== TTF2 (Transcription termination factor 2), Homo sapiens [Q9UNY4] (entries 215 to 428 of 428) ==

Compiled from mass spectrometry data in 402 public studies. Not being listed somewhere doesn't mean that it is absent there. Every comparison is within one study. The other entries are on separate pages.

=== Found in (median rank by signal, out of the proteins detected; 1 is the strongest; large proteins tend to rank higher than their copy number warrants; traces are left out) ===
SK-MEL-147 cells — rank 4800 of 8000 (1 study)
DAOY cells — rank 4500 of 7000 (1 study)
COR-L24 cells — rank 5000 of 8500 (1 study)
Huh7 cells (Homo sapiens with Severe acute respiratory syndrome coronavirus 2) — rank 4700 of 7600 (1 study)
PANC-1 cells — rank 4900 of 7800 (1 study)
RCC4 cells — rank 4400 of 6300 (1 study)
Ewing sarcoma cells — rank 4800 of 7300 (1 study)
synovial membrane — rank 4700 of 7000 (1 study)
hESC-derived organoids — rank 4800 of 7200 (1 study)
iPSC-derived cardiac cells — rank 4700 of 6800 (1 study)
A549 cells (Homo sapiens with Influenza A virus) — rank 5300 of 8800 (2 studies, 5200 to 5500)
iPSC-derived cardiomyocytes — rank 6000 of 11000 (1 study)
microglia — rank 4900 of 7200 (1 study)
A2780 cells — rank 5000 of 7600 (2 studies, 4900 to 5200)
colorectal tumor — rank 5900 of 10000 (1 study)
leukemic stem/progenitor cells — rank 5200 of 7800 (1 study)
HepG2 cells — rank 5400 of 8200 (5 studies, 2400 to 6600)
PC-3 cells — rank 5600 of 8300 (2 studies, 4900 to 6200)
Merkel cell carcinoma xenograft tumor (Homo sapiens with Mus musculus) — rank 6500 of 11000 (1 study)
NCI-H660 cells — rank 6600 of 9500 (1 study)

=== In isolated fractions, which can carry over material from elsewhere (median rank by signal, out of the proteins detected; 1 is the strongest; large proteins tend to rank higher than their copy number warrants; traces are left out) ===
Jurkat cells, extracellular vesicles — rank 120 of 3600 (1 study)
RPE1 cells, chromatin — rank 440 of 4600 (1 study)
HEK293 cells, polysome fractions 11-20 — rank 440 of 2300 (1 study)
KBM-7 cells, chromatin — rank 580 of 3200 (1 study)
U2OS cells, mitochondria — rank 500 of 2100 (1 study)
HEK293 cells, chromatin — rank 740 of 4500 (1 study)
HEK293 cells, polysome fractions 9-10 — rank 630 of 2900 (1 study)
fibroblasts, organelles (Homo sapiens with Murine respirovirus) — rank 990 of 6700 (1 study)
fibroblasts, organelles — rank 1000 of 6700 (1 study)
fibroblasts, nucleus — rank 1800 of 6600 (1 study)
fibroblasts, nucleus (Homo sapiens with Murine respirovirus) — rank 1800 of 6600 (1 study)
fibroblasts, cytosol (Homo sapiens with Murine respirovirus) — rank 1700 of 5900 (1 study)
fibroblasts, cytosol — rank 1800 of 6100 (1 study)

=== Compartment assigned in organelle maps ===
nucleus — U2OS cells
microtubule cytoskeleton — HEK293 cells
cytosol, including cytoskeleton — MCF7 cells
endoplasmic reticulum (UniProt gives cytoplasm and nucleus) — HEK293 cells

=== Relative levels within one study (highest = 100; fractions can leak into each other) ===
BT-20 cells 100, HCC38 cells 78, SUM149PT cells 55, CAL-51 cells 54, down to T47D cells 33
HCC2157 cells 100, HCC1599 cells 95, BT-549 cells 92, MDA-MB-468 cells 65, down to SUM185PE cells 38
induced pluripotent stem cells 100, embryoid bodies 74, foreskin fibroblasts 44
RKO cells 100, induced pluripotent stem cells 59, HT-29 cells 56
SKM-1 cells 100, ML-2 cells 98, SD-1 cells 96, RS4;11 cells 96, down to SET-2 cells 19
induced pluripotent stem cells 100, HUVEC 32, iPSC-derived endothelial cells 24
Jurkat cells 100, HEK293T cells 95, CAL-33 cells 78, SK-N-AS cells 39
HEK293T cells 100, U2OS cells 82, HCT116 cells 74, RPE1 cells 45
A431 cells 100, Jurkat cells 62, SK-MEL-2 cells 35, K562 cells 32, down to SK-MEL-147 cells 17
MIA PaCa-2 cells 100, HPAC cells 93, SW1990 cells 56, Panc 10.05 cells 42, down to AsPC-1 cells 29
MCF7 cells 100, RKO cells 63, U2OS cells 58, GAMG cells 52, down to Jurkat cells 6
GIN28 cells 100, GIN8 cells 65, GIN31 cells 61, astrocytes 41
fractions of neural stem cells: nucleus 100, whole 42, cytosol 36
fractions of HEK293T cells: whole 100, microsomes 73, REEP5-positive ER membrane vesicles 36
fractions of HEK293T cells: whole 100, microsomes 71, SEC61b-positive ER membrane vesicles 52

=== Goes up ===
22Rv1 prostate cancer cells vs benign RWPE-1 cells, both in MEM [human 22Rv1 prostate cancer cells vs human RWPE-1 benign prostate epithelial cells]: 2.2-fold (n=3)
gemcitabine (20 nM, 24 h) vs untreated [human A375 melanoma cells]: 1.6-fold (n=3)
EBV infection (2 days) vs uninfected [primary B cells isolated from human peripheral blood and cultured]: 2.9-fold (n=3)
EBV infection (4 days) vs uninfected [primary B cells isolated from human peripheral blood and cultured]: 3.5-fold (n=3)
EBV infection (7 days) vs uninfected [primary B cells isolated from human peripheral blood and cultured]: 3-fold (n=3)
EBV infection (14 days) vs uninfected [primary B cells isolated from human peripheral blood and cultured]: 2.5-fold (n=3)
EBV infection (28 days) vs uninfected [primary B cells isolated from human peripheral blood and cultured]: 2.4-fold (n=3)
BRG1 knockout after 8 months vs early time point [human HCT116 colorectal cancer cells]: 1.4-fold (n=2)
Httex1 72Q-GFP vs GFP alone [urea-soluble insoluble fraction of human HEK293 cells transfected with huntingtin exon 1 constructs]: 5.5-fold (n=3)
MG132 vs untreated, in wild type [mitochondria isolated from human HEK293 cells]: 2.6-fold (n=3)
25 µM mitragynine (24 h) vs DMSO vehicle [human HT-29 colorectal adenocarcinoma cells]: 2.6-fold (n=5)
50 µM mitragynine (24 h) vs DMSO vehicle [human HT-29 colorectal adenocarcinoma cells]: 3.5-fold (n=5)
iPSC 201B7 vs parental dermal fibroblasts [human induced pluripotent stem cells 201B7 vs human dermal fibroblasts HDF1388 in culture]: 4.4-fold (n=3)
passage 0 vs day 17 of differentiation [human induced pluripotent stem cells differentiated into keratinocytes in culture]: 1.8-fold (n=5)
pitavastatin plus GGPP vs pitavastatin alone, in BRAF-inhibitor resistant cells [human K029A melanoma cells]: 1.5-fold (n=3)
LNCaP prostate cancer cells vs benign RWPE-1 cells, both in MEM [human LNCaP prostate cancer cells vs human RWPE-1 benign prostate epithelial cells]: 1.7-fold (n=3)
TR-57 (150 nM, 48 h) vs DMSO vehicle [human MDA-MB-231 triple-negative breast cancer cells]: 2-fold (n=11)
talazoparib (50 nM, 48 h) vs DMSO [human MEL202 uveal melanoma cells with SF3B1 R625G mutation]: 1.4-fold (n=3)
radioresistant OE33R vs parental radiosensitive OE33P [human OE33 oesophageal adenocarcinoma cells]: 1.6-fold (n=4)
wheldone (1 µM, 24 h) vs DMSO [human OVCAR3 ovarian cancer cells]: 1.5-fold (n=3)
vvDD-IL15 vaccinia virus infection vs mock [human PANC-1 pancreatic carcinoma cells]: 1.5-fold (n=4)
vvDD-IL2 vaccinia virus infection vs mock [human PANC-1 pancreatic carcinoma cells]: 1.5-fold (n=4)
PC3 prostate cancer cells vs benign RWPE-1 cells, both in MEM [human PC3 prostate cancer cells vs human RWPE-1 benign prostate epithelial cells]: 1.9-fold (n=3)
48 h after enzymatic dissociation vs undissociated monolayer [human induced pluripotent stem cell-derived retinal pigment epithelium monolayers]: 1.4-fold (n=3)
500 nM decitabine vs untreated [human SKOV3-IP1 ovarian cancer cells]: 1.6-fold (n=3)
MZ1-resistant vs parental [human SUM159 breast cancer cells]: quantified only in MZ1-resistant (n=4)
10 µM ALGERNON (72 h) vs untreated [human U251 glioblastoma cells]: 1.7-fold (n=3)

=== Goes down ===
6 Gy irradiation (48 h) vs untreated, in PBRM1 knockout cells [human 1BR3-hTERT immortalized fibroblasts]: 1.5-fold (n=2)
gefitinib (48 h) vs untreated, both with control siRNA [human A431 epidermoid carcinoma cells]: 1.3-fold (n=3)
quiescent (G0) vs cycling (G1) [human acute myeloid leukemia cells sorted by cell-cycle state]: 1.8-fold (n=3)
SARS-CoV-2 infection vs mock [primary human brain astrocytes cultured from healthy cortical tissue]: 3.7-fold (n=3)
HIV-1 and SARS-CoV-2 co-infection vs mock [primary human brain astrocytes cultured from healthy cortical tissue]: 4.6-fold (n=3)
24 h after induction vs uninduced, both DMSO vehicle [chromatin fraction of human BLaER1 cells]: 2-fold (n=3)
day 25 vs day 0 of differentiation [human cerebral organoids derived from stem cells]: 1.7-fold (n=4)
day 43 vs day 0 of differentiation [human cerebral organoids derived from stem cells]: 2.5-fold (n=4)
day 70 vs day 0 of differentiation [human cerebral organoids derived from stem cells]: 2.8-fold (n=4)
day 120 vs day 0 of differentiation [human cerebral organoids derived from stem cells]: 3-fold (n=4)
cortical organoids (IDMA medium) vs undifferentiated iPSCs [10-week cortical organoids differentiated from human induced pluripotent stem cells vs human induced pluripotent stem cells (UCLiOO017-A-1 line)]: quantified only in iPSC (n=3)
FBL knockdown vs scrambled control, 96 h [cultured human cells]: 1.4-fold (n=3)
embryoid bodies vs iPSCs [embryoid bodies differentiated from human hi12 iPSCs vs human hi12 induced pluripotent stem cells]: 1.4-fold (n=3)
MRPS31 knockout vs wild type [human HEK293 cells]: 1.8-fold (n=4)
cysteine-free medium vs complete medium (24 h) [human HEK293T cells]: 2-fold (n=4)
PHD2 and GSTP1 double knockout vs control [human HT29 colorectal cancer cells]: 2-fold (n=3)
Inflachromene (5 days) vs untreated [proliferative early-passage human IMR90 lung fibroblasts]: 1.9-fold (n=3)
DMAG-17 (3 days) vs untreated [proliferative early-passage human IMR90 lung fibroblasts]: 2-fold (n=3)
serum starvation (0.01% FBS, 1 day) vs complete medium [proliferative early-passage human IMR90 lung fibroblasts]: 1.9-fold (n=3)
induced hepatocytes vs iPSCs, both control [induced hepatocytes differentiated from human iPSCs in culture vs human induced pluripotent stem cells]: 4.1-fold (n=5)
day 2 vs day 0 of neuronal differentiation [H9 human embryonic stem cells differentiating into induced neurons by NGN2 induction]: 1.7-fold (n=2)
day 4 vs day 0 of neuronal differentiation [H9 human embryonic stem cells differentiating into induced neurons by NGN2 induction]: 1.8-fold (n=2)
day 6 vs day 0 of neuronal differentiation [H9 human embryonic stem cells differentiating into induced neurons by NGN2 induction]: 2.4-fold (n=2)
day 8 vs day 0 of neuronal differentiation [H9 human embryonic stem cells differentiating into induced neurons by NGN2 induction]: 2.4-fold (n=2); this study has 2 more such comparisons
day 7 of neuronal induction vs undifferentiated iPSCs [human iPSC-derived cells carrying doxycycline-inducible NGN2, cultured feeder-free]: 7.9-fold (n=3)
day 14 of neuronal induction vs undifferentiated iPSCs [human iPSC-derived cells carrying doxycycline-inducible NGN2, cultured feeder-free]: 6.4-fold (n=3)
day 60 vs day 5 of maturation, cTnC D65A mutant [human iPSC-derived cardiomyocytes]: 8-fold (n=3)
iPSC-derived endothelial cells (day 21) vs undifferentiated iPSCs [human iPSC-derived endothelial cells vs human induced pluripotent stem cells]: 4-fold (n=3)
day 17 of differentiation vs day 0 [human induced pluripotent stem cells differentiated into keratinocytes in culture]: 3.4-fold (n=5)
day 3 of neuronal differentiation vs undifferentiated iPSCs [human KOLF2.1J iPSCs differentiated into neurons in culture]: 2.2-fold (n=5)
day 7 of neuronal differentiation vs undifferentiated iPSCs [human KOLF2.1J iPSCs differentiated into neurons in culture]: 2.4-fold (n=5)
day 10 of neuronal differentiation vs undifferentiated iPSCs [human KOLF2.1J iPSCs differentiated into neurons in culture]: 2.1-fold (n=5)
day 14 of neuronal differentiation vs undifferentiated iPSCs [human KOLF2.1J iPSCs differentiated into neurons in culture]: 2.1-fold (n=5)
day 21 of neuronal differentiation vs undifferentiated iPSCs [human KOLF2.1J iPSCs differentiated into neurons in culture]: 2.3-fold (n=5)
day 3 vs day 0 of doxycycline-induced NGN3 differentiation [human NGN3-inducible iPSC-derived neurons (NGN3m line) differentiated in culture]: 1.8-fold (n=3)
day 5 vs day 0 of doxycycline-induced NGN3 differentiation [human NGN3-inducible iPSC-derived neurons (NGN3m line) differentiated in culture]: 2.5-fold (n=3)
day 4 of differentiation vs day 0 iPSCs [human Ff-I01 iPSCs differentiated into hepatocyte-like cells in 2D culture]: 3.6-fold (n=2)
day 7 of differentiation vs day 0 iPSCs [human Ff-I01 iPSCs differentiated into hepatocyte-like cells in 2D culture]: 4.6-fold (n=3)
day 9 of differentiation vs day 0 iPSCs [human Ff-I01 iPSCs differentiated into hepatocyte-like cells in 2D culture]: 3.7-fold (n=3)
day 11 of differentiation vs day 0 iPSCs [human Ff-I01 iPSCs differentiated into hepatocyte-like cells in 2D culture]: 4.3-fold (n=3); this study has 3 more such comparisons
apical-out suspension culture vs Matrigel culture, both in differentiation medium for 6 days [human jejunal enteroids derived from adult stem cells]: quantified only in Matrigel enteroids (n=4)
pitavastatin (24 h) vs DMSO, in BRAF-inhibitor resistant cells [human K029A melanoma cells]: 1.7-fold (n=3)
differentiation day 3 (72 h) vs proliferating myoblasts (day -1) [immortalized human KM155C25 skeletal muscle satellite cells]: 1.5-fold (n=3)
differentiation day 4 (96 h) vs proliferating myoblasts (day -1) [immortalized human KM155C25 skeletal muscle satellite cells]: 1.7-fold (n=3)
10 nM R1881 vs ethanol vehicle [human LNCaP cells grown in charcoal-stripped serum medium]: 2.6-fold (n=3)
compound T (48 h) vs DMSO [human LNCaP cells]: 2.7-fold (n=3)
classical Hodgkin lymphoma cells vs germinal centre B cells [laser-microdissected cells from FFPE lymph node tissue of a patient with composite lymphoma]: 2.8-fold (n=4, technical repeats)
classical Hodgkin lymphoma cells vs small lymphocytic lymphoma cells [laser-microdissected cells from FFPE lymph node tissue of a patient with composite lymphoma]: 2-fold (n=4, technical repeats)
palbociclib (24 h) vs DMSO [human MM.1S multiple myeloma cells]: 1.3-fold (n=2)
YKL-06-102 (24 h) vs DMSO [human MM.1S multiple myeloma cells]: 1.4-fold (n=2)
E14 (1 µM, 18 h) vs DMSO [human MM.1S multiple myeloma cells]: 2-fold (n=4)
100 nM crenolanib vs DMSO control [human MOLM-14 acute myeloid leukemia cells]: 1.3-fold (n=3)
IFN-γ (48 h) vs no IFN-γ, both with negative control siRNA [human NCI-H1944 lung adenocarcinoma cells]: 1.3-fold (n=3)
IFN-γ (48 h) vs no IFN-γ, both with PTP4A1 siRNA [human NCI-H1944 lung adenocarcinoma cells]: 1.6-fold (n=3)
day 3 vs day 0 of neuronal induction, 2D culture [human ReNcell neural stem cells differentiated into neurons]: 2.2-fold (n=2)
day 8 vs day 0 of neuronal induction, 2D culture [human ReNcell neural stem cells differentiated into neurons]: 2.4-fold (n=2)
day 18 vs day 0 of neuronal induction, 2D culture [human ReNcell neural stem cells differentiated into neurons]: 2-fold (n=2)
CTCF degradation by IAA (48 h) vs untreated [human SEM B-cell acute lymphoblastic leukemia cells carrying an auxin-inducible degron on CTCF]: 1.3-fold (n=3)
10 µM TBBPA vs DMSO (8 days) [in vitro differentiated human SGBS adipocytes]: 1.6-fold (n=4)
10 µM TCBPA vs DMSO (8 days) [in vitro differentiated human SGBS adipocytes]: 1.7-fold (n=4)
10-fold excess cysteine vs complete medium (24 h) [human SKBR3 cells]: 1.6-fold (n=3)
4 days vs 0 min of differentiation [human pluripotent stem cells differentiating into cerebral organoids]: 1.8-fold (n=4)
8 days vs 0 min of differentiation [human pluripotent stem cells differentiating into cerebral organoids]: 1.8-fold (n=4)
hypoxia vs normoxia, both at pH 6.4 [human SW1222 colorectal cancer cells]: 1.9-fold (n=3)
Semliki Forest virus infection vs mock [human THP-1 cells]: 2.3-fold (n=4)
DYRK1A knockdown (doxycycline 72 h) vs same cells without doxycycline [human U251 glioblastoma cells carrying doxycycline-inducible shRNA]: 1.5-fold (n=3)
DYRK1A shRNA vs scramble control, both with doxycycline for 72 h [human U251 glioblastoma cells carrying doxycycline-inducible shRNA]: 1.5-fold (n=3)
CPSF6 knockdown vs non-silencing control, both at 37 °C [human U-2 OS osteosarcoma cells]: 1.7-fold (n=4)

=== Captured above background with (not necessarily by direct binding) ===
biotin labeling vs no biotin, both after bafilomycin A1 pretreatment [streptavidin pull-downs from human cells expressing miniTurbo-OPTN-GFP]: 4.2-fold (n=4)
FLAG-TurboID-UPF1 vs FLAG-TurboID alone, in SMG7 knockout cells with SMG5 knockdown [streptavidin pull-downs of biotinylated proteins from human Flp-In T-REx 293 cells expressing FLAG-TurboID constructs]: quantified only in UPF1 KO+SMG5 KD (n=3)
IQGAP3 promoter region 2 DNA pull-down vs control pull-down [biotinylated DNA pull-downs from nuclear extracts of human glioblastoma stem cells]: 7.9-fold (n=2)
TurboID-PARP7 pull-down vs parental cells without TurboID [streptavidin pull-downs of biotinylated proteins from human HAP1 cells]: 11-fold (n=3)
wild-type Sec61b pull-down vs control pull-down [Sec61b pull-downs from human HEK293 cells]: quantified only in Sec61b WT (n=2)
wild-type Sec61b pull-down with ER stress-inducing drug vs control pull-down [Sec61b pull-downs from human HEK293 cells]: quantified only in Sec61b WT + drug (n=2)
GFP-METTL9 pull-down vs GFP alone [GFP-Trap pull-downs from human HEK-293 T-REx Flp-In cells]: quantified only in GFP-METTL9 (n=3)
RNPS1 C-terminal deletion-TurboID vs NLS-TurboID control [streptavidin pull-downs of biotinylated proteins from human HEK293 Flp-In T-REx cells expressing FLAG-TurboID constructs]: quantified only in RNPS1 DelC (n=4)
RNPS1 RRM-TurboID vs NLS-TurboID control [streptavidin pull-downs of biotinylated proteins from human HEK293 Flp-In T-REx cells expressing FLAG-TurboID constructs]: quantified only in RNPS1 RRM (n=4)
TurboID-SCAPER pull-down vs untagged cells, both with combretastatin A4 [streptavidin pull-downs of biotinylated proteins from human Flp-In T-REx HEK293 cells]: 3.6-fold (n=2)
BioID2-RPA1 pull-down vs parental cells without bait, untreated [streptavidin pull-downs of biotinylated proteins from human HEK293 Flp-In T-REx cells]: quantified only in RPA1 untreated (n=3)
HA-miniTurboID-DPP9 pull-down vs DPP9 knockout cells without bait [streptavidin pull-downs of biotinylated proteins from human HEK293 DPP9 knockout Flp-In T-REx cells]: quantified only in mTB-DPP9 bait (n=3)
HA-miniTurboID-DPP9 S730A pull-down vs cells without bait, both with thapsigargin [streptavidin pull-downs of biotinylated proteins from human HEK293 DPP9 knockout Flp-In T-REx cells]: 10-fold (n=2)
CPOX-HA pull-down vs mock [anti-HA pull-downs from human HEK293 cells]: quantified only in CPOX-HA (n=4)
C-terminal BirA-PAX3-FOXO1 proximity labelling vs BirA alone [streptavidin pull-downs of biotinylated proteins from human HEK293T cells]: 2.7-fold (n=4)
miniTurbo-CSNK1G1 (30 min biotin) vs miniTurbo-V5 alone (60 min biotin) [streptavidin pull-downs from human HEK293T cells]: 3.7-fold (n=3)
nucleosome pull-down vs empty beads [streptavidin-bead pull-downs from human HEK293T cell lysate]: 23-fold (n=3)
chromatosome (unmodified H1.2) pull-down vs empty beads [streptavidin-bead pull-downs from human HEK293T cell lysate]: 17-fold (n=3)
Af1521 beads vs empty beads, with macrodomain 1 mutant PARP14 expressed [Af1521 macrodomain pull-downs from human HEK293T cells expressing YFP-PARP14 vs empty control-bead pull-downs from human HEK293T cells expressing YFP-PARP14]: 3.4-fold (n=5, technical repeats)
TurboID::SQSTM1 pull-down vs TurboID alone [streptavidin pull-downs of biotinylated proteins from human HEK-293T cells transduced with lentiviral constructs]: 9.1-fold (n=4)
BioID1-LRRK2 pull-down vs BioID1 tag alone [BioID1 streptavidin pull-downs from human HEK293T cells]: 5.6-fold (n=8)
BioID2-LRRK2 pull-down vs BioID2 tag alone [BioID2 streptavidin pull-downs from human HEK293T cells]: 8.3-fold (n=9)
MCP-MLLx3-HSF1 pull-down vs unfused MCP pull-down [anti-FLAG pull-downs from human HEK293T cells expressing dCas9 and a CXCR4-targeting gRNA]: quantified only in MLLx3-HSF1 (n=4)
MCP-BEL1-VP16x2 pull-down vs unfused MCP pull-down [anti-FLAG pull-downs from human HEK293T cells expressing dCas9 and a CXCR4-targeting gRNA]: quantified only in BEL1-VP16x2 (n=4)
MCP-VP16x2-BEL1 pull-down vs unfused MCP pull-down [anti-FLAG pull-downs from human HEK293T cells expressing dCas9 and a CXCR4-targeting gRNA]: quantified only in VP16x2-BEL1 (n=4)
MCP-VIRF2-ICP4-11-MLLx3 pull-down vs unfused MCP pull-down [anti-FLAG pull-downs from human HEK293T cells expressing dCas9 and a CXCR4-targeting gRNA]: quantified only in VIRF2-ICP4-MLLx3 (n=4)
EV RNA-tagged pull-down vs control, 1 h co-incubation [RNA-binding protein pull-downs from human Jurkat T cells co-incubated with EVs from RBE cells]: 2.6-fold (n=3)
Kv1.3-TurboID fusion pull-down vs non-TurboID control pull-down [streptavidin pull-downs of biotinylated proteins from human Jurkat T cells]: quantified only in Kv1.3-TurboID (n=3)
IFNAR2-TurboID vs Lyn11-GFP-TurboID, both with IFN-α2 for 20 min [streptavidin pull-downs of biotinylated proteins from human MRC-5/hTERT lung fibroblasts expressing TurboID fusions]: quantified only in IFNAR2 20 min (n=3)
IFNAR2-TurboID vs Lyn11-GFP-TurboID, both with IFN-α2 for 60 min [streptavidin pull-downs of biotinylated proteins from human MRC-5/hTERT lung fibroblasts expressing TurboID fusions]: quantified only in IFNAR2 60 min (n=3)
TurboID-TRIM52 pull-down vs TurboID-EGFP pull-down, both untreated [streptavidin pull-downs of biotinylated proteins from human RKO cells expressing TurboID-TRIM52 vs streptavidin pull-downs of biotinylated proteins from human RKO cells expressing TurboID-EGFP]: 6.5-fold (n=3)
TurboID-CSN5 with biotin vs without biotin [streptavidin pull-downs from human RPMI8226 cells expressing TurboID-CSN5]: 2.2-fold (n=3)
HA-RPB3 pull-down vs untagged control pull-down [anti-HA pull-downs of the chromatin fraction from human U2OS SPT6-AID cells]: quantified only in HA-RPB3 control (n=3)

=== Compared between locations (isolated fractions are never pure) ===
membrane/organelle fraction vs cytosol, resting cells [Homo sapiens CD4+ T cells]: 1.5-fold lower (n=3)
fibroblasts vs iPSCs [Homo sapiens]: 2.2-fold lower (n=3)
foreskin fibroblasts vs H9 embryonic stem cells [Homo sapiens]: 1.4-fold lower (n=3)
foreskin fibroblasts vs HS980 embryonic stem cells [Homo sapiens]: 1.4-fold lower (n=3)
microsomes vs cell lysate [human HEK293T cells expressing cleavable epitope-tagged REEP5]: 1.5-fold lower (n=3)
microsomes vs cell lysate [human HEK293T cells expressing cleavable epitope-tagged SEC61b]: 1.4-fold lower (n=3)
HepG2 cells vs PH5CH hepatocytes [Homo sapiens]: 1.9-fold lower (n=3)
HUVECs vs iPSCs [Homo sapiens]: 3-fold lower (n=3)
hiPS cells vs HEK293 cells, both carrying inducible KRAB-dCas9 [Homo sapiens]: 2.4-fold lower (n=3)
nucleus vs whole cell input [human neural stem cells]: 2.2-fold higher (n=4)
nucleus vs cytosol [human neural stem cells]: 2.6-fold higher (n=4)
RKO cells vs iPSCs [Homo sapiens]: 1.7-fold higher (n=3)

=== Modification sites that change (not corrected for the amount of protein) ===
K839 acetylation (Q9UNY4): HDAC3 knockout with catalytically inactive HDAC3 vs wild type [human HAP1 cells]: 1.4-fold lower (n=3)
S179 phosphorylation (Q9UNY4): vvDD-IL2 vaccinia virus infection vs mock [human PANC-1 pancreatic carcinoma cells]: 3.6-fold higher (n=4)
S180 phosphorylation (Q9UNY4): vvDD-IL2 vaccinia virus infection vs mock [human PANC-1 pancreatic carcinoma cells]: 3.4-fold higher (n=4)
S244 phosphorylation (Q9UNY4): vvDD-IL2 vaccinia virus infection vs mock [human PANC-1 pancreatic carcinoma cells]: 5.7-fold higher (n=4)
S368 phosphorylation (Q9UNY4): 10% serum (10 min) vs untreated [human DLD-1 cells]: 2-fold higher (n=4)
S396 phosphorylation (Q9UNY4): Prostetin (250 nM, 1 h) vs DMSO, both stimulated with bFGF [human D425 medulloblastoma cells]: 1.3-fold lower (n=3)
S396 phosphorylation (Q9UNY4): MRTX1257 (24 h) vs DMSO [human NCI-H358 lung cancer cells]: 1.3-fold lower (n=4)
S396 phosphorylation (Q9UNY4): MRTX1257 (24 h) vs DMSO [human MIA PaCa-2 pancreatic cancer cells]: 1.8-fold lower (n=4)
S396 phosphorylation (Q9UNY4): 4 days vs 0 min of differentiation [human pluripotent stem cells differentiating into cerebral organoids]: 2-fold lower (n=4)
S396 phosphorylation (Q9UNY4): 8 days vs 0 min of differentiation [human pluripotent stem cells differentiating into cerebral organoids]: 2.1-fold lower (n=4)
S396 phosphorylation (Q9UNY4): LB-100 (4 µM, 12 h) vs untreated [human SW-480 colorectal adenocarcinoma cells]: 3.7-fold higher (n=4)
S396 phosphorylation (Q9UNY4): 10 µM ALGERNON (72 h) vs untreated [human U251 glioblastoma cells]: 2.4-fold higher (n=4)
S460 phosphorylation (Q9UNY4): 10 µM ALGERNON (72 h) vs untreated [human U251 glioblastoma cells]: 2.2-fold higher (n=4)
S505 phosphorylation (Q9UNY4): 30 min anti-IgM stimulation vs unstimulated, both with DMSO solvent [human BL-2 Burkitt lymphoma cells]: 1.8-fold higher (n=2)
S868 phosphorylation (Q9UNY4): vvDD-IL2 vaccinia virus infection vs mock [human PANC-1 pancreatic carcinoma cells]: 3.2-fold higher (n=4)
S880 phosphorylation (Q9UNY4): vvDD-IL2 vaccinia virus infection vs mock [human PANC-1 pancreatic carcinoma cells]: 1.5-fold higher (n=4)
S883 phosphorylation (Q9UNY4): cisplatin for 24 h vs untreated, V5-CT45 cells [human OVCAR5 ovarian cancer cells]: 1.7-fold higher (n=4)
S883 phosphorylation (Q9UNY4): vvDD-IL2 vaccinia virus infection vs mock [human PANC-1 pancreatic carcinoma cells]: 2-fold higher (n=4)
S883 phosphorylation (Q9UNY4): 4 days vs 0 min of differentiation [human pluripotent stem cells differentiating into cerebral organoids]: 2.3-fold lower (n=4)
S883 phosphorylation (Q9UNY4): 8 days vs 0 min of differentiation [human pluripotent stem cells differentiating into cerebral organoids]: 1.9-fold lower (n=4)
S883 phosphorylation (Q9UNY4): LB-100 (4 µM, 12 h) vs untreated [human SW-480 colorectal adenocarcinoma cells]: 1.8-fold higher (n=4)
S883 phosphorylation (Q9UNY4): 10 µM ALGERNON (72 h) vs untreated [human U251 glioblastoma cells]: 2.4-fold higher (n=4)